## Daphnia magna EOG090X0DLH ADP-ribosylation factor protein 8B-A [A0A0P6F0K2]

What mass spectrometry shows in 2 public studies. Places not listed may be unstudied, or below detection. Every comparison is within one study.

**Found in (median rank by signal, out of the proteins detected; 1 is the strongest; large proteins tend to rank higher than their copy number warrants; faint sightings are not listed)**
- whole organism	no. 1200 of 2300 (1 study)
- gut	no. 1900 of 5000 (1 study)
- whole body	no. 2000 of 4400 (1 study)